Title: Arabidopsis thaliana UXS4 – UDP-glucuronic acid decarboxylase 4 [Q8S8T4]

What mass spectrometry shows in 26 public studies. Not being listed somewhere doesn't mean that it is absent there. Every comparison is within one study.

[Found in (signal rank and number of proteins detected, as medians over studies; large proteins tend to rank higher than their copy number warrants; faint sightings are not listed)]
  mature pollen	no. 500 of 3700 (1 study)
  root	no. 1300 of 6600 (5 studies, 110 to 3300)
  seedling	no. 980 of 3900 (6 studies, 740 to 3200)
  leaf epidermis	no. 1300 of 3700 (1 study)
  leaf	no. 1500 of 3800 (2 studies, 1300 to 1700)
  leaf epidermis (Arabidopsis thaliana with Fusarium graminearum)	no. 1600 of 3600 (1 study)
  shoot	no. 2200 of 6000 (3 studies, 2000 to 3300)
  rosette	no. 2100 of 4600 (2 studies, 1900 to 2300)
  whole plant	no. 2300 of 4900 (3 studies, 1300 to 2500)

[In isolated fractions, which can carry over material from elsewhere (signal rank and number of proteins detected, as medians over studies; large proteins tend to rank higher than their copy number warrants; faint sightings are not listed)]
  pollen, mitochondria	no. 89 of 880 (1 study)
  chloroplasts	no. 870 of 3700 (1 study)
  root, plasma membrane	no. 1300 of 4800 (1 study)

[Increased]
  nitrogen starvation vs control with nitrogen — Arabidopsis thaliana Col-0 plants — 2x (n=4)

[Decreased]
  cold (5 °C, 7 days) at low light vs 20 °C at standard light, both with dexamethasone — leaves of hydroponically grown Arabidopsis thaliana plants carrying dexamethasone-inducible Agrobacterium ipt (DEX:IPT) — 2.1x
  24 h white light vs 0 h (etiolated) — whole seedlings of Arabidopsis thaliana Col-0 grown 3 days in the dark — 1.9x (n=3)
  48 h white light vs 0 h (etiolated) — whole seedlings of Arabidopsis thaliana Col-0 grown 3 days in the dark — 2.8x (n=3)
  carbon starvation vs control with carbon — Arabidopsis thaliana Col-0 plants — 2.1x (n=4)
  carbon starvation vs control with carbon, in atg5 knockout — Arabidopsis thaliana plants — 2.8x (n=4)
  carbon starvation vs control with carbon, in atg7 knockout — Arabidopsis thaliana plants — 8.9x (n=4)

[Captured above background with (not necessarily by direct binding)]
  CASP1-TurboID vs cytosolic TurboID — streptavidin pull-downs from roots of Arabidopsis thaliana seedlings fed biotin — quantified only in CASP1-TurboID (n=3)
  CASP1-TurboID vs plasma membrane TurboID (SYP122) — streptavidin pull-downs from roots of Arabidopsis thaliana seedlings fed biotin — 9.8x (n=3)
  FLAG-tagged wild-type HSP70-1 pull-down vs untagged control — anti-FLAG pull-downs from roots of Arabidopsis thaliana fei1fei2 seedlings — 2.1x (n=6)